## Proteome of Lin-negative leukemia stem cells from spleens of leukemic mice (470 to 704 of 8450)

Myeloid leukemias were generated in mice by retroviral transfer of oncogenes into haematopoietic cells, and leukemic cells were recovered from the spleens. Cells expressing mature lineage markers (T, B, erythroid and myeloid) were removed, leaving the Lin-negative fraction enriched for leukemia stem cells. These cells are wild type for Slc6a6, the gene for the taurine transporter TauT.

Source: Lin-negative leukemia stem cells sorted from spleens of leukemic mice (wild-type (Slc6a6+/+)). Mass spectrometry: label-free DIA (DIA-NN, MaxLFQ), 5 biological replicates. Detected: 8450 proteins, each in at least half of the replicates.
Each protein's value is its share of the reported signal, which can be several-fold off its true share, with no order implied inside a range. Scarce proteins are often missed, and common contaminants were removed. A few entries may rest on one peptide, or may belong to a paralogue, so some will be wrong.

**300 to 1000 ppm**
Abce1 (ATP-binding cassette sub-family E member 1)
Acat1 (Acetyl-CoA acetyltransferase, mitochondrial)
Actn4 (Alpha-actinin-4)
Alb (Albumin)
Aldh9a1 (4-trimethylaminobutyraldehyde dehydrogenase)
Anxa1 (Annexin A1)
Apex1 (DNA repair nuclease/redox regulator APEX1)
Atp5f1e (ATP synthase F(1) complex subunit epsilon, mitochondrial)
Bin2 (Bridging integrator 2)
Bri3bp (BRI3-binding protein)
Bsg (Basigin)
Cacybp (Calcyclin-binding protein)
Caprin1 (Caprin-1)
Capza1 (F-actin-capping protein subunit alpha-1)
Capza2 (F-actin-capping protein subunit alpha-2)
Casp3 (Caspase-3)
Cd48 (CD48 antigen)
Cdc42bpa (Serine/threonine-protein kinase MRCK alpha)
Copb1 (Coatomer subunit beta)
Csnk2b (Casein kinase II subunit beta)
Cstdc5 (Cystatin domain-containing 5)
Dazap1 (DAZ-associated protein 1)
Ddost (Dolichyl-diphosphooligosaccharide--protein glycosyltransferase 48 kDa subunit)
Ddx3y (ATP-dependent RNA helicase DDX3Y)
Dhx15 (ATP-dependent RNA helicase DHX15)
Dlat (Dihydrolipoyllysine-residue acetyltransferase component of pyruvate dehydrogenase complex, mitochondrial)
Dld (Dihydrolipoyl dehydrogenase, mitochondrial)
Dnaja1 (DnaJ homolog subfamily A member 1)
Dnajc8 (DnaJ homolog subfamily C member 8)
Eftud2 (116 kDa U5 small nuclear ribonucleoprotein component)
Eif2s2 (Eukaryotic translation initiation factor 2 subunit 2)
Eif3b (Eukaryotic translation initiation factor 3 subunit B)
Eif3c (Eukaryotic translation initiation factor 3 subunit C)
Eif3f (Eukaryotic translation initiation factor 3 subunit F)
Eif3k (Eukaryotic translation initiation factor 3 subunit K)
Eif4a3 (Eukaryotic initiation factor 4A-III)
Eif4e (Eukaryotic translation initiation factor 4E)
Eloc (Elongin-C)
Etfa (Electron transfer flavoprotein subunit alpha, mitochondrial)
Etfb (Electron transfer flavoprotein subunit beta)
Ewsr1 (RNA-binding protein EWS)
Fasn (Fatty acid synthase)
Ganab (Neutral alpha-glucosidase AB)
Gar1 (H/ACA ribonucleoprotein complex subunit 1)
Gatd1 (Glutamine amidotransferase-like class 1 domain-containing protein 1)
Gclm (Glutamate--cysteine ligase regulatory subunit)
Glud1 (Glutamate dehydrogenase 1, mitochondrial)
Gmpr (GMP reductase 1)
Gmps (GMP synthase [glutamine-hydrolyzing])
Gnl3 (Guanine nucleotide-binding protein-like 3)
Gstp1 (Glutathione S-transferase P 1)
H1-0 (Histone H1.0)
H2-L (H-2 class I histocompatibility antigen, L-D alpha chain)
Hadha (Trifunctional enzyme subunit alpha, mitochondrial)
Hk1 (Hexokinase-1)
Hmgn5 (High mobility group nucleosome-binding domain-containing protein 5)
Hnrnpul2 (Heterogeneous nuclear ribonucleoprotein U-like protein 2)
Hsd17b10 (3-hydroxyacyl-CoA dehydrogenase type-2)
Hspa4 (Heat shock 70 kDa protein 4)
Idh2 (Isocitrate dehydrogenase [NADP], mitochondrial)
Ifitm3 (Interferon-induced transmembrane protein 3)
Kpna3 (Importin subunit alpha-4)
Kri1 (Protein KRI1 homolog)
Lman1 (Protein ERGIC-53)
Lrg1 (Leucine-rich HEV glycoprotein)
Lyn (Tyrosine-protein kinase Lyn)
Mapre1 (Microtubule-associated protein RP/EB family member 1)
Mat2a (S-adenosylmethionine synthase isoform type-2)
Mbnl1 (Muscleblind-like protein 1)
Mcm2 (DNA replication licensing factor MCM2)
Mcm4 (DNA replication licensing factor MCM4)
Mcm6 (DNA replication licensing factor MCM6)
Mesd (LRP chaperone MESD)
Mif (Macrophage migration inhibitory factor)
Mtdh (Protein LYRIC)
Mthfd1l (Monofunctional C1-tetrahydrofolate synthase, mitochondrial)
Mvp (Major vault protein)
Myh14 (Myosin-14)
Ndufs2 (NADH dehydrogenase [ubiquinone] iron-sulfur protein 2, mitochondrial)
Ngly1 (Peptide-N(4)-(N-acetyl-beta-glucosaminyl)asparagine amidase)
Nherf1 (Na(+)/H(+) exchange regulatory cofactor NHE-RF1)
Nsun2 (RNA cytosine C(5)-methyltransferase NSUN2)
Pabpc4 (Polyadenylate-binding protein)
Pals2 (Protein PALS2)
Pgls (6-phosphogluconolactonase)
Pias4 (E3 SUMO-protein ligase PIAS4)
Pitrm1 (Presequence protease, mitochondrial)
Ppa1 (Inorganic pyrophosphatase)
Ppid (Peptidyl-prolyl cis-trans isomerase D)
Ppm1g (Protein phosphatase 1G)
Ppp1ca (Serine/threonine-protein phosphatase PP1-alpha catalytic subunit)
Prdx5 (Peroxiredoxin-5, mitochondrial)
Prkcsh (Glucosidase 2 subunit beta)
Prmt1 (Protein arginine N-methyltransferase 1)
Prps1 (Ribose-phosphate pyrophosphokinase 1)
Psma2 (Proteasome subunit alpha type-2)
Psma5 (Proteasome subunit alpha type-5)
Psmb7 (Proteasome subunit beta type-7)
Psmc3 (26S proteasome regulatory subunit 6A)
Psmd1 (26S proteasome non-ATPase regulatory subunit 1)
Psmd13 (26S proteasome non-ATPase regulatory subunit 13)
Psmd2 (26S proteasome non-ATPase regulatory subunit 2)
Psmd3 (26S proteasome non-ATPase regulatory subunit 3)
Psmd8 (26S proteasome non-ATPase regulatory subunit 8)
Puf60 (Poly(U)-binding-splicing factor PUF60)
Pycr2 (Pyrroline-5-carboxylate reductase 2)
Rab14 (Ras-related protein Rab-14)
Rab1a (Ras-related protein Rab-1A)
Rad23b (UV excision repair protein RAD23 homolog B)
Ranbp2 (E3 SUMO-protein ligase RanBP2)
Rbm3 (RNA-binding protein 3)
Rbm8a (RNA-binding protein 8A)
Rbmxl1 (RNA binding motif protein, X-linked-like-1)
Rcc1 (Regulator of chromosome condensation)
Rnps1 (RNA-binding protein with serine-rich domain 1)
Rock2 (Rho-associated protein kinase 2)
Rpl22l1 (Ribosomal protein eL22-like 1)
Rpn2 (Dolichyl-diphosphooligosaccharide--protein glycosyltransferase subunit 2)
Rrm1 (Ribonucleoside-diphosphate reductase large subunit)
Rsu1 (Ras suppressor protein 1)
Sap18 (Histone deacetylase complex subunit SAP18)
Sars1 (Serine--tRNA ligase, cytoplasmic)
Septin7 (Septin-7)
Sf3a1 (Splicing factor 3A subunit 1)
Sf3a3 (Splicing factor 3A subunit 3)
Sf3b2 (Splicing factor 3B subunit 2)
Sfxn1 (Sideroflexin-1)
Snrpa1 (U2 small nuclear ribonucleoprotein A')
Spcs2 (Signal peptidase complex subunit 2)
Ssrp1 (FACT complex subunit SSRP1)
Strap (Serine-threonine kinase receptor-associated protein)
Stt3b (Dolichyl-diphosphooligosaccharide--protein glycosyltransferase subunit STT3B)
Suclg1 (Succinate--CoA ligase [ADP/GDP-forming] subunit alpha, mitochondrial)
Supt16h (FACT complex subunit SPT16)
Surf4 (Surfeit locus protein 4)
Tango2 (Transport and Golgi organization 2 homolog)
Tcea1 (Transcription elongation factor A protein 1)
Tnpo2 (Transportin-2)
U2af2 (Splicing factor U2AF 65 kDa subunit)
U2surp (U2 snRNP-associated SURP motif-containing protein)
Umps (Uridine 5'-monophosphate synthase)
Upf1 (Regulator of nonsense transcripts 1)
Uqcrb (Cytochrome b-c1 complex subunit 7)
Uqcrq (Cytochrome b-c1 complex subunit 8)
Vapa (Vesicle-associated membrane protein-associated protein A)
Vcl (Vinculin)
Wdr12 (Ribosome biogenesis protein WDR12)
Xpo1 (Exportin-1)
Ybx3 (Y-box-binding protein 3)
Ywhaq (14-3-3 protein theta)

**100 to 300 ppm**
Acaa1a (3-ketoacyl-CoA thiolase A, peroxisomal)
Adsl (Adenylosuccinate lyase)
Adss2 (Adenylosuccinate synthetase isozyme 2)
Arf4 (ADP-ribosylation factor 4)
Atp1a1 (Sodium/potassium-transporting ATPase subunit alpha-1)
Atp2a2 (Sarcoplasmic/endoplasmic reticulum calcium ATPase 2)
Atp5mj (ATP synthase F(0) complex subunit j, mitochondrial)
Bms1 (BMS1 homolog, ribosome assembly protein (Yeast))
Bzw1 (eIF5-mimic protein 2)
C1qbp (Complement component 1 Q subcomponent-binding protein, mitochondrial)
Cand1 (Cullin-associated NEDD8-dissociated protein 1)
Cdc37 (Hsp90 co-chaperone Cdc37)
Celf2 (CUGBP Elav-like family member 2)
Copa (Coatomer subunit alpha)
Ctsd (Cathepsin D)
Dnmt1 (DNA (cytosine-5)-methyltransferase 1)
Dstn (Destrin)
Eif5b (Eukaryotic translation initiation factor 5B)
Fth1 (Ferritin heavy chain)
Gars1 (Glycine--tRNA ligase)
Grb2 (Growth factor receptor-bound protein 2)
Gspt1 (Eukaryotic peptide chain release factor GTP-binding subunit ERF3A)
Hars1 (Histidine--tRNA ligase, cytoplasmic)
Hm13 (Signal peptide peptidase)
Hprt1 (Hypoxanthine-guanine phosphoribosyltransferase)
Hsd17b12 (Very-long-chain 3-oxoacyl-CoA reductase)
Impa1 (Inositol monophosphatase 1)
Iqgap1 (Ras GTPase-activating-like protein IQGAP1)
Kin (DNA/RNA-binding protein KIN17)
Lamtor3 (Ragulator complex protein LAMTOR3)
Lars1 (Leucine--tRNA ligase, cytoplasmic)
Lonp1 (Lon protease homolog, mitochondrial)
Lsm14a (Protein LSM14 homolog A)
Luc7l2 (Putative RNA-binding protein Luc7-like 2)
M6pr (Cation-dependent mannose-6-phosphate receptor)
Matr3 (Matrin-3)
Metap2 (Methionine aminopeptidase 2)
Mki67 (Proliferation marker protein Ki-67)
Mlec (Malectin)
Mrto4 (mRNA turnover protein 4 homolog)
Mtap (S-methyl-5'-thioadenosine phosphorylase)
Ndufa10 (NADH dehydrogenase [ubiquinone] 1 alpha subcomplex subunit 10, mitochondrial)
Nip7 (60S ribosome subunit biogenesis protein NIP7 homolog)
Nop16 (Nucleolar protein 16)
Nop2 (28S rRNA (cytosine-C(5))-methyltransferase)
Npm3 (Nucleoplasmin-3)
Nsf (Vesicle-fusing ATPase)
Nsfl1c (NSFL1 cofactor p47)
Ogdh (2-oxoglutarate dehydrogenase complex component E1)
Pdha1 (Pyruvate dehydrogenase E1 component subunit alpha, somatic form, mitochondrial)
Pgm2l1 (Glucose 1,6-bisphosphate synthase)
Phf5a (PHD finger-like domain-containing protein 5A)
Plscr1 (Phospholipid scramblase 1)
Prep (Prolyl endopeptidase)
Prkar2b (cAMP-dependent protein kinase type II-beta regulatory subunit)
Prpf8 (Pre-mRNA-processing-splicing factor 8)
Psip1 (PC4 and SFRS1-interacting protein)
Psmb2 (Proteasome subunit beta type-2)
Psmb3 (Proteasome subunit beta type-3)
Psmb8 (Proteasome subunit beta type-8)
Psmc1 (26S proteasome regulatory subunit 4)
Psmd12 (26S proteasome non-ATPase regulatory subunit 12)
Psmd7 (26S proteasome non-ATPase regulatory subunit 7)
Psme1 (Proteasome activator complex subunit 1)
Ptpn6 (Tyrosine-protein phosphatase non-receptor type 6)
Rab1b (Ras-related protein Rab-1B)
Rbm25 (RNA-binding protein 25)
Rpa1 (Replication protein A 70 kDa DNA-binding subunit)
Sbds (Ribosome maturation protein SBDS)
Septin11 (Septin-11)
Sh3bp1 (SH3 domain-binding protein 1)
Slc25a12 (Electrogenic aspartate/glutamate antiporter SLC25A12, mitochondrial)
Slc3a2 (Amino acid transporter heavy chain SLC3A2)
Snrnp200 (U5 small nuclear ribonucleoprotein 200 kDa helicase)
Snrpg (Small nuclear ribonucleoprotein G)
Spn (Leukosialin)
Srrm2 (Serine/arginine repetitive matrix protein 2)
Stmn1 (Stathmin)
Thrap3 (Thyroid hormone receptor-associated protein 3)
Timm13 (Mitochondrial import inner membrane translocase subunit Tim13)
Tomm70 (Mitochondrial import receptor subunit TOM70)
Ube2i (SUMO-conjugating enzyme UBC9)
Uchl5 (Ubiquitin carboxyl-terminal hydrolase isozyme L5)
Usp14 (Ubiquitin carboxyl-terminal hydrolase 14)
Vdac3 (Non-selective voltage-gated ion channel VDAC3)